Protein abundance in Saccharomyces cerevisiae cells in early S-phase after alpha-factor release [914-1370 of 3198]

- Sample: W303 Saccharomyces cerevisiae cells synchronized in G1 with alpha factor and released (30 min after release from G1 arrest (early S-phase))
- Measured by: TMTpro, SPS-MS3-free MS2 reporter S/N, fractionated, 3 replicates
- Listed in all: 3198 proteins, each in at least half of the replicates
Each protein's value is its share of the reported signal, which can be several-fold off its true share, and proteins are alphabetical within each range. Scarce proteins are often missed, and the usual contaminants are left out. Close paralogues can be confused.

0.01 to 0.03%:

| symbol | accession | description |
| --- | --- | --- |
| AAC1 | P04710 | ADP,ATP carrier protein 1 |
| AAP1 | P37898 | Alanine/arginine aminopeptidase |
| ACH1 | P32316 | Acetyl-CoA hydrolase |
| ACM1 | Q08981 | APC/C-CDH1 modulator 1 |
| ACO2 | P39533 | Homocitrate dehydratase, mitochondrial |
| ACP1 | P32463 | Acyl carrier protein, mitochondrial |
| ADD37 | Q03233 | Alpha1-proteinase inhibitor-degradation deficient protein 37 |
| ADE1 | P27616 | Phosphoribosylaminoimidazole-succinocarboxamide synthase |
| ADE16 | P54113 | Bifunctional purine biosynthesis protein ADE16 |
| AHA1 | Q12449 | Hsp90 co-chaperone AHA1 |
| AIM23 | P47015 | Altered inheritance of mitochondria protein 23, mitochondrial |
| AIM4 | P38305 | Altered inheritance of mitochondria protein 4 |
| AIM45 | Q12480 | Probable electron transfer flavoprotein subunit alpha, mitochondrial |
| AIM9 | P40053 | Altered inheritance of mitochondria protein 9, mitochondrial |
| AIR2 | Q12476 | Protein AIR2 |
| ALD3 | P54114 | Aldehyde dehydrogenase [NAD(P)+] 2 |
| APD1 | P38281 | Actin patches distal protein 1 |
| APE1 | P14904 | Vacuolar aminopeptidase 1 |
| APE2 | P32454 | Aminopeptidase 2, mitochondrial |
| APT1 | P49435 | Adenine phosphoribosyltransferase 1 |
| ARB1 | P40024 | ABC transporter ATP-binding protein ARB1 |
| ARG4 | P04076 | Argininosuccinate lyase |
| ARI1 | P53111 | NADPH-dependent aldehyde reductase ARI1 |
| ARO10 | Q06408 | Transaminated amino acid decarboxylase |
| ARP3 | P47117 | Actin-related protein 3 |
| ATG27 | P46989 | Autophagy-related protein 27 |
| AXL2 | P38928 | Axial budding pattern protein 2 |
| BAT2 | P47176 | Branched-chain-amino-acid aminotransferase, cytosolic |
| BIK1 | P11709 | Nuclear fusion protein BIK1 |
| BIO2 | P32451 | Biotin synthase, mitochondrial |
| BOL1 | Q3E793 | BolA-like protein 1 |
| BOL3 | P39724 | BolA-like protein 3 |
| BRE5 | P53741 | UBP3-associated protein BRE5 |
| BUD3 | P25558 | Bud site selection protein 3 |
| BZZ1 | P38822 | Protein BZZ1 |
| CAF20 | P12962 | Cap-associated protein CAF20 |
| CAJ1 | P39101 | Protein CAJ1 |
| CAP1 | P28495 | F-actin-capping protein subunit alpha |
| CBC2 | Q08920 | Nuclear cap-binding protein subunit 2 |
| CBF5 | P33322 | H/ACA ribonucleoprotein complex subunit CBF5 |
| CCT3 | P39077 | T-complex protein 1 subunit gamma |
| CCT6 | P39079 | T-complex protein 1 subunit zeta |
| CDC10 | P25342 | Cell division control protein 10 |
| CDC12 | P32468 | Cell division control protein 12 |
| CDC28 | P00546 | Cyclin-dependent kinase 1 |
| CGR1 | P53188 | rRNA-processing protein CGR1 |
| CHA1 | P25379 | Catabolic L-serine/threonine dehydratase |
| CHC1 | P22137 | Clathrin heavy chain |
| CHS5 | Q12114 | Chitin biosynthesis protein CHS5 |
| CIR2 | Q08822 | Probable electron transfer flavoprotein-ubiquinone oxidoreductase, mitochondrial |
| CMC1 | P36064 | COX assembly mitochondrial protein |
| CMC2 | Q3E7A4 | COX assembly mitochondrial protein 2 |
| CMS1 | Q07897 | Protein CMS1 |
| COA3 | Q3E7B2 | Cytochrome c oxidase assembly factor 3, mitochondrial |
| COQ5 | P49017 | 2-methoxy-6-polyprenyl-1,4-benzoquinol methylase, mitochondrial |
| COX5B | P00425 | Cytochrome c oxidase subunit 5B, mitochondrial |
| COX8 | P04039 | Cytochrome c oxidase subunit 8, mitochondrial |
| CPA1 | P07258 | Carbamoyl phosphate synthase arginine-specific small chain |
| CPR2 | P23285 | Peptidyl-prolyl cis-trans isomerase B |
| CRZ1 | P53968 | Transcriptional regulator CRZ1 |
| CST6 | P40535 | ATF/CREB activator 2 |
| CTF8 | P38877 | Chromosome transmission fidelity protein 8 |
| CTS1 | P29029 | Endochitinase |
| CUB1 | Q08977 | Cu(2+) suppressing and bleomycin sensitive protein 1 |
| CUS1 | Q02554 | Cold sensitive U2 snRNA suppressor 1 |
| CYB5 | P40312 | Cytochrome b5 |
| DAD3 | P69850 | DASH complex subunit DAD3 |
| DAK1 | P54838 | Dihydroxyacetone kinase 1 |
| DAT1 | P13483 | Oligo(A)/oligo(T)-binding protein |
| DBP1 | P24784 | ATP-dependent RNA helicase DBP1 |
| DBP5 | P20449 | ATP-dependent RNA helicase DBP5 |
| DCP1 | Q12517 | mRNA-decapping enzyme subunit 1 |
| DCP2 | P53550 | m7GpppN-mRNA hydrolase |
| DIM1 | P41819 | Dimethyladenosine transferase |
| DOS2 | P54858 | Protein DOS2 |
| DPB3 | P27344 | DNA polymerase epsilon subunit C |
| DPM1 | P14020 | Dolichol-phosphate mannosyltransferase |
| DUS3 | Q06053 | tRNA-dihydrouridine(47) synthase [NAD(P)(+)] |
| EAF6 | P47128 | Chromatin modification-related protein EAF6 |
| ECM14 | P38836 | Inactive metallocarboxypeptidase ECM14 |
| ECM38 | Q05902 | Glutathione hydrolase proenzyme |
| EFG1 | Q3E705 | rRNA-processing protein EFG1 |
| EHT1 | P38295 | Medium-chain fatty acid ethyl ester synthase/esterase 2 |
| EMG1 | Q06287 | Ribosomal RNA small subunit methyltransferase NEP1 |
| ENP1 | P38333 | Essential nuclear protein 1 |
| ENT2 | Q05785 | Epsin-2 |
| ERB1 | Q04660 | Ribosome biogenesis protein ERB1 |
| ERG1 | P32476 | Squalene epoxidase ERG1 |
| ERG11 | P10614 | Lanosterol 14-alpha demethylase CYP51 |
| ERG27 | Q12452 | 3-keto-steroid reductase ERG27 |
| ERG3 | P32353 | Delta(7)-sterol 5(6)-desaturase ERG3 |
| ERG9 | P29704 | Squalene synthase ERG9 |
| ERO1 | Q03103 | Endoplasmic oxidoreductin-1 |
| ERV1 | P27882 | Mitochondrial FAD-linked sulfhydryl oxidase ERV1 |
| ERV25 | P54837 | Endoplasmic reticulum vesicle protein 25 |
| EXG1 | P23776 | Glucan 1,3-beta-glucosidase I/II |
| FAA1 | P30624 | Long-chain-fatty-acid--CoA ligase 1 |
| FAF1 | P40546 | Protein FAF1 |
| FAP7 | Q12055 | Adenylate kinase isoenzyme 6 homolog FAP7 |
| FCF2 | Q12035 | rRNA-processing protein FCF2 |
| FIP1 | P45976 | Pre-mRNA polyadenylation factor FIP1 |
| FIS1 | P40515 | Mitochondrial fission 1 protein |
| FMP16 | Q12497 | Protein FMP16, mitochondrial |
| FMP52 | P40008 | Protein FMP52, mitochondrial |
| FOL2 | P51601 | GTP cyclohydrolase 1 |
| FPR2 | P32472 | Peptidyl-prolyl cis-trans isomerase FPR2 |
| FYV4 | P38783 | Small ribosomal subunit protein mS41 |
| FYV6 | P53913 | Protein FYV6 |
| GDI1 | P39958 | Rab GDP-dissociation inhibitor |
| GDS1 | P41913 | Protein GDS1 |
| GET3 | Q12154 | ATPase GET3 |
| GLK1 | P17709 | Glucokinase-1 |
| GLY1 | P37303 | Low specificity L-threonine aldolase |
| GOR1 | P53839 | Glyoxylate reductase 1 |
| GPD2 | P41911 | Glycerol-3-phosphate dehydrogenase [NAD(+)] 2, mitochondrial |
| GPX2 | P38143 | Glutathione peroxidase-like peroxiredoxin 2 |
| GRX3 | Q03835 | Monothiol glutaredoxin-3 |
| GSF2 | Q04697 | Glucose-signaling factor 2 |
| HAP2 | P06774 | Transcriptional activator HAP2 |
| HBN1 | Q96VH4 | Putative nitroreductase HBN1 |
| HEK2 | P38199 | Heterogeneous nuclear rnp K-like protein 2 |
| HIS4 | P00815 | Histidine biosynthesis trifunctional protein |
| HMT1 | P38074 | Protein arginine N-methyltransferase 1 |
| HPT1 | Q04178 | Hypoxanthine-guanine phosphoribosyltransferase |
| HRI1 | Q05905 | Protein HRI1 |
| HSP78 | P33416 | Heat shock protein 78, mitochondrial |
| HTL1 | Q9URQ5 | High temperature lethal protein 1 |
| HUA1 | P40325 | Proline-rich protein HUA1 |
| HXT7 | P39004 | High-affinity hexose transporter HXT7 |
| IES3 | Q12345 | Ino eighty subunit 3 |
| IES5 | P40060 | Ino eighty subunit 5 |
| IGD1 | P43598 | Inhibitor of glycogen debranching 1 |
| ILV6 | P25605 | Acetolactate synthase small subunit, mitochondrial |
| IMG1 | P25626 | Large ribosomal subunit protein bL19m |
| IMH1 | Q06704 | Golgin IMH1 |
| IST2 | P38250 | Increased sodium tolerance protein 2 |
| IVY1 | Q04934 | Protein IVY1 |
| JAC1 | P53193 | J-type co-chaperone JAC1, mitochondrial |
| KGD1 | P20967 | 2-oxoglutarate dehydrogenase, mitochondrial |
| KRE2 | P27809 | Glycolipid 2-alpha-mannosyltransferase |
| LAP3 | Q01532 | Cysteine proteinase 1, mitochondrial |
| LDB7 | P38210 | Chromatin structure-remodeling complex protein RSC14 |
| LEU2 | P04173 | 3-isopropylmalate dehydrogenase |
| LGE1 | Q02796 | Transcriptional regulatory protein LGE1 |
| LHS1 | P36016 | Heat shock protein 70 homolog LHS1 |
| LRS4 | Q04087 | Monopolin complex subunit LRS4 |
| LSG1 | P53145 | Large subunit GTPase 1 |
| LSM5 | P40089 | LSM complex subunit LSM5 |
| LTP1 | P40347 | Low molecular weight phosphotyrosine protein phosphatase |
| LTV1 | P34078 | Protein LTV1 |
| LYS1 | P38998 | Saccharopine dehydrogenase [NAD(+), L-lysine-forming] |
| LYS2 | P07702 | L-2-aminoadipate reductase |
| LYS9 | P38999 | Saccharopine dehydrogenase [NADP(+), L-glutamate-forming] |
| MAE1 | P36013 | NAD-dependent malic enzyme, mitochondrial |
| MAS1 | P10507 | Mitochondrial-processing peptidase subunit beta |
| MAS2 | P11914 | Mitochondrial-processing peptidase subunit alpha |
| MDM20 | Q12387 | N-terminal acetyltransferase B complex subunit MDM20 |
| MDM35 | O60200 | Mitochondrial distribution and morphology protein 35 |
| MDM38 | Q08179 | Mitochondrial distribution and morphology protein 38 |
| MED11 | Q99278 | Mediator of RNA polymerase II transcription subunit 11 |
| MED4 | Q12343 | Mediator of RNA polymerase II transcription subunit 4 |
| MED7 | Q08278 | Mediator of RNA polymerase II transcription subunit 7 |
| MED8 | P38304 | Mediator of RNA polymerase II transcription subunit 8 |
| MET22 | P32179 | 3'(2'),5'-bisphosphate nucleotidase |
| MGM1 | P32266 | Dynamin-like GTPase MGM1, mitochondrial |
| MHF2 | Q3E829 | Inner kinetochore subunit MHF2 |
| MIX23 | P38162 | Mitochondrial intermembrane space cysteine motif-containing protein MIX23 |
| MKS1 | P34072 | Negative regulator of RAS-cAMP pathway |
| MLP1 | Q02455 | Protein MLP1 |
| MMR1 | Q06324 | Mitochondrial MYO2 receptor-related protein 1 |
| MOT2 | P34909 | General negative regulator of transcription subunit 4 |
| MPD1 | Q12404 | Protein disulfide-isomerase MPD1 |
| MPP10 | P47083 | U3 small nucleolar RNA-associated protein MPP10 |
| MRD1 | Q06106 | Multiple RNA-binding domain-containing protein 1 |
| MRH1 | Q12117 | Protein MRH1 |
| MRP7 | P12687 | Large ribosomal subunit protein bL27m |
| MRPL24 | P36525 | Large ribosomal subunit protein bL28m |
| MRPL3 | P36516 | Large ribosomal subunit protein mL44 |
| MRPL31 | P14063 | Large ribosomal subunit protein mL60 |
| MRPL44 | P19956 | Large ribosomal subunit protein mL53 |
| MRPL51 | Q06090 | Large ribosomal subunit protein mL43 |
| MRPL8 | P22353 | Large ribosomal subunit protein bL17m |
| MRPS17 | Q03246 | Small ribosomal subunit protein uS17m |
| MSD1 | P15179 | Aspartate--tRNA ligase, mitochondrial |
| MSN2 | P33748 | Zinc finger protein MSN2 |
| MSN4 | P33749 | Zinc finger protein MSN4 |
| MSS116 | P15424 | ATP-dependent RNA helicase MSS116, mitochondrial |
| MUM2 | P38236 | Protein MUM2 |
| MZM1 | Q03429 | Mitochondrial zinc maintenance protein 1, mitochondrial |
| NAB3 | P38996 | Nuclear polyadenylated RNA-binding protein 3 |
| NAS2 | P40555 | Probable 26S proteasome regulatory subunit p27 |
| NAT1 | P12945 | N-terminal acetyltransferase A complex subunit NAT1 |
| NAT5 | Q08689 | N-alpha-acetyltransferase NAT5 |
| NCB2 | Q92317 | Negative cofactor 2 complex subunit beta |
| NCE102 | Q12207 | Non-classical export protein 2 |
| NFU1 | P32860 | NifU-like protein, mitochondrial |
| NHP10 | Q03435 | Non-histone protein 10 |
| NIF3 | P53081 | NGG1-interacting factor 3 |
| NOG1 | Q02892 | Nucleolar GTP-binding protein 1 |
| NOG2 | P53742 | Nucleolar GTP-binding protein 2 |
| NOP15 | P53927 | Ribosome biogenesis protein 15 |
| NOP19 | P53317 | Nucleolar protein 19 |
| NOP53 | Q12080 | Ribosome biogenesis protein NOP53 |
| NOP7 | P53261 | Pescadillo homolog |
| NPT1 | P39683 | Nicotinate phosphoribosyltransferase |
| NRD1 | P53617 | Protein NRD1 |
| NRM1 | P53718 | Transcription factor NRM1 |
| NTC20 | P38302 | Pre-mRNA-splicing factor NTC20 |
| NUG1 | P40010 | Nuclear GTP-binding protein NUG1 |
| NUP145 | P49687 | Nucleoporin NUP145 |
| NUP42 | P49686 | Nucleoporin NUP42 |
| NUP49 | Q02199 | Nucleoporin NUP49/NSP49 |
| NUP53 | Q03790 | Nucleoporin NUP53 |
| NUT2 | Q06213 | Mediator of RNA polymerase II transcription subunit 10 |
| OAC1 | P32332 | Mitochondrial oxaloacetate transport protein |
| OLE1 | P21147 | Acyl-CoA desaturase 1 |
| OSH3 | P38713 | Oxysterol-binding protein homolog 3 |
| OSH6 | Q02201 | Oxysterol-binding protein homolog 6 |
| OSH7 | P38755 | Oxysterol-binding protein homolog 7 |
| PAA1 | Q12447 | Polyamine N-acetyltransferase 1 |
| PAC10 | P48363 | Prefoldin subunit 3 |
| PCC1 | Q3E833 | EKC/KEOPS complex subunit PCC1 |
| PET117 | Q02771 | Protein PET117, mitochondrial |
| PGA2 | P53903 | Processing of GAS1 and ALP protein 2 |
| PGD1 | P40356 | Mediator of RNA polymerase II transcription subunit 3 |
| PHO4 | P07270 | Phosphate system positive regulatory protein PHO4 |
| PHO8 | P11491 | Repressible alkaline phosphatase |
| PIB2 | P53191 | Glutamine sensor PIB2 |
| PIG2 | P40187 | GSY2-interacting protein PIG2 |
| PIN4 | P34217 | RNA-binding protein PIN4 |
| POL30 | P15873 | Proliferating cell nuclear antigen |
| PPN1 | Q04119 | Endopolyphosphatase |
| PRE3 | P38624 | Proteasome subunit beta type-1 |
| PRE6 | P40303 | Proteasome subunit alpha type-4 |
| PRM4 | Q12498 | Pheromone-regulated membrane protein 4 |
| PRP11 | Q07350 | Pre-mRNA-splicing factor PRP11 |
| PRS3 | P38689 | Ribose-phosphate pyrophosphokinase 3 |
| PST1 | Q12355 | Cell wall mannoprotein PST1 |
| PTC2 | P39966 | Protein phosphatase 2C homolog 2 |
| PTC7 | P38797 | Protein phosphatase 2C homolog 7, mitochondrial |
| PUP1 | P25043 | Proteasome subunit beta type-2 |
| PUP2 | P32379 | Proteasome subunit alpha type-5 |
| PUT2 | P07275 | Delta-1-pyrroline-5-carboxylate dehydrogenase, mitochondrial |
| QCR8 | P08525 | Cytochrome b-c1 complex subunit 8, mitochondrial |
| RAD23 | P32628 | UV excision repair protein RAD23 |
| RAD52 | P06778 | DNA repair and recombination protein RAD52 |
| RAS2 | P01120 | Ras-like protein 2 |
| RAX2 | Q12465 | Bud site selection protein RAX2 |
| REF2 | P42073 | RNA end formation protein 2 |
| REI1 | P38344 | Cytoplasmic 60S subunit biogenesis factor REI1 |
| REX4 | Q08237 | RNA exonuclease 4 |
| RFC5 | P38251 | Replication factor C subunit 5 |
| RHO1 | P06780 | GTP-binding protein RHO1 |
| RIB4 | P50861 | 6,7-dimethyl-8-ribityllumazine synthase |
| RNA1 | P11745 | Ran GTPase-activating protein 1 |
| RNA15 | P25299 | mRNA 3'-end-processing protein RNA15 |
| RNH203 | Q12338 | Ribonuclease H2 subunit C |
| RNR1 | P21524 | Ribonucleoside-diphosphate reductase large chain 1 |
| ROX1 | P25042 | Repressor ROX1 |
| ROX3 | P25046 | Mediator of RNA polymerase II transcription subunit 19 |
| RPA135 | P22138 | DNA-directed RNA polymerase I subunit RPA135 |
| RPA190 | P10964 | DNA-directed RNA polymerase I subunit RPA190 |
| RPB10 | P22139 | DNA-directed RNA polymerases I, II, and III subunit RPABC5 |
| RPB5 | P20434 | DNA-directed RNA polymerases I, II, and III subunit RPABC1 |
| RPC17 | P47076 | DNA-directed RNA polymerase III subunit RPC9 |
| RPC31 | P17890 | DNA-directed RNA polymerase III subunit RPC7 |
| RPF2 | P36160 | Ribosome biogenesis protein RPF2 |
| RPL29 | P05747 | Large ribosomal subunit protein eL29 |
| RPL7A | P05737 | Large ribosomal subunit protein uL30A |
| RPN11 | P43588 | Ubiquitin carboxyl-terminal hydrolase RPN11 |
| RPN12 | P32496 | 26S proteasome regulatory subunit RPN12 |
| RPN9 | Q04062 | 26S proteasome regulatory subunit RPN9 |
| RPP1B | P10622 | Large ribosomal subunit protein P1B |
| RPS0A | P32905 | Small ribosomal subunit protein uS2A |
| RPS10B | P46784 | Small ribosomal subunit protein eS10B |
| RPT2 | P40327 | 26S proteasome regulatory subunit 4 homolog |
| RPT3 | P33298 | 26S proteasome regulatory subunit 6B homolog |
| RPT4 | P53549 | 26S proteasome subunit RPT4 |
| RRB1 | Q04225 | Ribosome assembly protein RRB1 |
| RRP1 | P35178 | Ribosomal RNA-processing protein 1 |
| RSM23 | Q01163 | Small ribosomal subunit protein mS29 |
| RSP5 | P39940 | E3 ubiquitin-protein ligase RSP5 |
| RVB1 | Q03940 | RuvB-like protein 1 |
| RVB2 | Q12464 | RuvB-like protein 2 |
| RVS167 | P39743 | Reduced viability upon starvation protein 167 |
| SAC1 | P32368 | Phosphatidylinositol-3-phosphatase SAC1 |
| SAM4 | Q08985 | Homocysteine S-methyltransferase 2 |
| SAN1 | P22470 | Protein SAN1 |
| SAP30 | P38429 | Transcriptional regulatory protein SAP30 |
| SAR1 | P20606 | Small COPII coat GTPase SAR1 |
| SBH1 | P52870 | Protein transport protein SBH1 |
| SCJ1 | P25303 | DnaJ-related protein SCJ1 |
| SCL1 | P21243 | Proteasome subunit alpha type-1 |
| SCP1 | Q08873 | Transgelin |
| SCS2 | P40075 | Vesicle-associated membrane protein-associated protein SCS2 |
| SCW10 | Q04951 | Probable family 17 glucosidase SCW10 |
| SCW4 | P53334 | Probable family 17 glucosidase SCW4 |
| SDC1 | Q03323 | COMPASS component SDC1 |
| SDH2 | P21801 | Succinate dehydrogenase [ubiquinone] iron-sulfur subunit, mitochondrial |
| SDH5 | Q08230 | Succinate dehydrogenase assembly factor 2, mitochondrial |
| SDH6 | Q3E785 | Succinate dehydrogenase assembly factor 1, mitochondrial |
| SDS22 | P36047 | Protein phosphatase 1 regulatory subunit SDS22 |
| SEC17 | P32602 | Alpha-soluble NSF attachment protein |
| SEC18 | P18759 | Vesicular-fusion protein SEC18 |
| SEC21 | P32074 | Coatomer subunit gamma |
| SEC23 | P15303 | Protein transport protein SEC23 |
| SEC24 | P40482 | Protein transport protein SEC24 |
| SEC26 | P41810 | Coatomer subunit beta |
| SEC27 | P41811 | Coatomer subunit beta' |
| SEC4 | P07560 | Ras-related protein SEC4 |
| SEG2 | P34250 | Eisosome protein SEG2 |
| SER1 | P33330 | Phosphoserine aminotransferase |
| SFA1 | P32771 | S-(hydroxymethyl)glutathione dehydrogenase |
| SFH5 | P47008 | Phosphatidylinositol transfer protein SFH5 |
| SFP1 | P32432 | Transcription factor SFP1 |
| SGF73 | P53165 | SAGA complex subunit SGF73 |
| SHE10 | P53075 | Outer spore wall assembly protein SHE10 |
| SHG1 | P38337 | COMPASS component SHG1 |
| SHS1 | Q07657 | Seventh homolog of septin 1 |
| SIM1 | P40472 | Probable secreted beta-glucosidase SIM1 |
| SIS2 | P36024 | Phosphopantothenoylcysteine decarboxylase subunit SIS2 |
| SKG1 | P36169 | Suppressor of lethality of KEX2 GAS1 double null mutant protein 1 |
| SLA1 | P32790 | Actin cytoskeleton-regulatory complex protein SLA1 |
| SLF1 | Q12034 | Protein SLF1 |
| SLG1 | P54867 | Protein SLG1 |
| SLI15 | P38283 | Inner centromere protein SLI15 |
| SLU7 | Q02775 | Pre-mRNA-splicing factor SLU7 |
| SMD2 | Q06217 | Small nuclear ribonucleoprotein Sm D2 |
| SMD3 | P43321 | Small nuclear ribonucleoprotein Sm D3 |
| SMI1 | P32566 | Cell wall assembly regulator SMI1 |
| SNC1 | P31109 | Synaptobrevin homolog 1 |
| SNF6 | P18888 | Transcription regulatory protein SNF6 |
| SNX3 | Q08826 | Sorting nexin-3 |
| SPC19 | Q03954 | DASH complex subunit SPC19 |
| SPE3 | Q12074 | Spermidine synthase SPE3 |
| SPT5 | P27692 | Transcription elongation factor SPT5 |
| SRM1 | P21827 | Guanine nucleotide exchange factor SRM1 |
| SRP1 | Q02821 | Importin subunit alpha |
| SSD1 | P24276 | Protein SSD1 |
| SSO1 | P32867 | Protein SSO1 |
| SSO2 | P39926 | Protein SSO2 |
| STE2 | D6VTK4 | Pheromone alpha factor receptor |
| STE20 | Q03497 | Serine/threonine-protein kinase STE20 |
| STF2 | P16965 | ATPase-stabilizing factor 15 kDa protein |
| SUC2 | P00724 | Invertase 2 |
| SVF1 | Q05515 | Ceramide-binding protein SVF1 |
| SYP1 | P25623 | Suppressor of yeast profilin deletion |
| TAE1 | P38340 | Alpha N-terminal protein methyltransferase 1 |
| TAF13 | P11747 | Transcription initiation factor TFIID subunit 13 |
| TCP1 | P12612 | T-complex protein 1 subunit alpha |
| TEC1 | P18412 | Ty transcription activator TEC1 |
| TFS1 | P14306 | Carboxypeptidase Y inhibitor |
| TIF35 | Q04067 | Eukaryotic translation initiation factor 3 subunit G |
| TIM11 | P81449 | ATP synthase subunit e, mitochondrial |
| TIM17 | P39515 | Mitochondrial import inner membrane translocase subunit TIM17 |
| TIM23 | P32897 | Mitochondrial import inner membrane translocase subunit TIM23 |
| TIM44 | Q01852 | Mitochondrial import inner membrane translocase subunit TIM44 |
| TIM50 | Q02776 | Mitochondrial import inner membrane translocase subunit TIM50 |
| TMA20 | P89886 | Translation machinery-associated protein 20 |
| TMC1 | Q08422 | AN1-type zinc finger protein TMC1 |
| TOM40 | P23644 | Mitochondrial import receptor subunit TOM40 |
| TRI1 | Q05024 | Protein TRI1 |
| TRP2 | P00899 | Anthranilate synthase component 1 |
| TRP3 | P00937 | Multifunctional tryptophan biosynthesis protein |
| TUB1 | P09733 | Tubulin alpha-1 chain |
| TUB2 | P02557 | Tubulin beta chain |
| TWF1 | P53250 | Twinfilin-1 |
| TY1A-NL1 | Q12391 | Transposon Ty1-NL1 Gag polyprotein |
| TY3B-I | Q7LHG5 | Transposon Ty3-I Gag-Pol polyprotein |
| UBA1 | P22515 | Ubiquitin-activating enzyme E1 1 |
| UBC1 | P21734 | Ubiquitin-conjugating enzyme E2 1 |
| UBC4 | P15731 | Ubiquitin-conjugating enzyme E2 4 |
| UBP3 | Q01477 | Ubiquitin carboxyl-terminal hydrolase 3 |
| UBP6 | P43593 | Ubiquitin carboxyl-terminal hydrolase 6 |
| UFD1 | P53044 | Ubiquitin fusion degradation protein 1 |
| UGP1 | P32861 | UTP--glucose-1-phosphate uridylyltransferase |
| UME6 | P39001 | Transcriptional regulatory protein UME6 |
| URA3 | P03962 | Orotidine 5'-phosphate decarboxylase |
| URA4 | P20051 | Dihydroorotase |
| URA5 | P13298 | Orotate phosphoribosyltransferase 1 |
| URA6 | P15700 | Uridylate kinase |
| UTP14 | Q04500 | U3 small nucleolar RNA-associated protein 14 |
| VMA13 | P41807 | V-type proton ATPase subunit H |
| VMA8 | P32610 | V-type proton ATPase subunit D |
| VPS13 | Q07878 | Intermembrane lipid transfer protein VPS13 |
| VPS24 | P36095 | Vacuolar protein-sorting-associated protein 24 |
| VPS51 | P36116 | Vacuolar protein sorting-associated protein 51 |
| VTC1 | P40046 | Vacuolar transporter chaperone complex subunit 1 |
| VTC2 | P43585 | Vacuolar transporter chaperone complex subunit 2 |
| VTC3 | Q02725 | Vacuolar transporter chaperone 3 complex subunit 3 |
| VTC4 | P47075 | Vacuolar transporter chaperone complex subunit 4 |
| WHI4 | Q07655 | Protein WHI4 |
| XRN1 | P22147 | 5'-3' exoribonuclease 1 |
| YAH1 | Q12184 | Adrenodoxin homolog, mitochondrial |
| YCL049C | P25577 | Uncharacterized protein YCL049C |
| YDL085C-A | Q3E7B7 | SERF-like protein YDL085C-A |
| YDL157C | Q12082 | Uncharacterized protein YDL157C, mitochondrial |
| YDR381C-A | Q3E6R5 | Uncharacterized mitochondrial outer membrane protein YDR381C-A |
| YER079W | P40052 | Uncharacterized protein YER079W |
| YER156C | P40093 | MYG1 protein YER156C |
| YFR016C | P43597 | Uncharacterized protein YFR016C |
| YGL041W-A | P0C5N3 | Uncharacterized protein YGL041W-A, mitochondrial |
| YJL055W | P47044 | LOG family protein YJL055W |
| YJL068C | P40363 | S-formylglutathione hydrolase |
| YJU3 | P28321 | Monoglyceride lipase |
| YKL033W-A | Q86ZR7 | Probable pseudouridine-5'-phosphatase YKL033W-A |
| YKL063C | P35725 | Uncharacterized protein YKL063C |
| YKT6 | P36015 | Synaptobrevin homolog YKT6 |
| YLR179C | Q06252 | Uncharacterized protein YLR179C |
| YLR413W | Q06689 | Cell membrane protein YLR413W |
| YML079W | Q03629 | Uncharacterized protein YML079W |
| YMR099C | Q03161 | Glucose-6-phosphate 1-epimerase |
| YNR065C | P53751 | Uncharacterized membrane glycoprotein YNR065C |
| YOP1 | Q12402 | Protein YOP1 |
| YOR020W-A | Q3E824 | Uncharacterized protein YOR020W-A |
| YOR131C | Q12486 | Uncharacterized hydrolase YOR131C |
| YOR283W | Q12040 | Broad-specificity phosphatase YOR283W |
| YPI1 | P43587 | Type 1 phosphatases regulator YPI1 |
| YPL107W | Q02873 | UPF0651 protein YPL107W, mitochondrial |
| YPR1 | Q12458 | Aldehyde reductase YPR1 |
| YPR148C | Q06523 | Uncharacterized protein YPR148C |
| YPR172W | Q06608 | Pyridoxamine 5'-phosphate oxidase homolog |
| YPT1 | P01123 | GTP-binding protein YPT1 |
| YPT52 | P36018 | GTP-binding protein YPT52 |
| YPT7 | P32939 | Ypt/Rab-type GTPase YPT7 |
| YSC84 | P32793 | Protein YSC84 |
| YTA12 | P40341 | Mitochondrial inner membrane m-AAA protease component YTA12 |
| ZIM17 | P42844 | Mitochondrial protein import protein ZIM17 |

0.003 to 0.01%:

| gene | accession | name |
| --- | --- | --- |
| ADE8 | P04161 | Phosphoribosylglycinamide formyltransferase |
| ARO9 | P38840 | Aromatic amino acid aminotransferase 2 |
| BNI4 | P53858 | Protein BNI4 |
| BOI1 | P38041 | BEM1-interacting protein 1 |
| DOT6 | P40059 | Transcriptional regulatory protein DOT6 |
| FES1 | P38260 | Hsp70 nucleotide exchange factor FES1 |
| FZF1 | P32805 | Zinc finger protein FZF1 |
| GLG1 | P36143 | Glycogenin-1 |
| GLN3 | P18494 | Nitrogen regulatory protein GLN3 |
| GRE3 | P38715 | NADPH-dependent aldose reductase GRE3 |
| HSE1 | P38753 | Class E vacuolar protein-sorting machinery protein HSE1 |
| ISA2 | Q12425 | Iron-sulfur assembly protein 2 |
| MIC12 | P38341 | MICOS complex subunit MIC12 |
| MRPS9 | P38120 | Small ribosomal subunit protein uS9m |
| NRP1 | P32770 | Putative RNA-binding protein involved in heterochromatin assembly |
| RBG1 | P39729 | Ribosome-interacting GTPase 1 |
| RFA1 | P22336 | Replication factor A protein 1 |
| RNY1 | Q02933 | Ribonuclease T2-like |
| RTG3 | P38165 | Retrograde regulation protein 3 |
| SEC63 | P14906 | Protein translocation protein SEC63 |
| SRV2 | P17555 | Adenylyl cyclase-associated protein |
| TMA22 | P47089 | Translation machinery-associated protein 22 |
| UBC13 | P52490 | Ubiquitin-conjugating enzyme E2 13 |
| UTR4 | P32626 | Enolase-phosphatase E1 |
| VMA6 | P32366 | V-type proton ATPase subunit d |
| VPH1 | P32563 | V-type proton ATPase subunit a, vacuolar isoform |
| YDR248C | Q03786 | Probable gluconokinase |
| YPL077C | Q02831 | Uncharacterized protein YPL077C |
| ZDS1 | P50111 | Protein ZDS1 |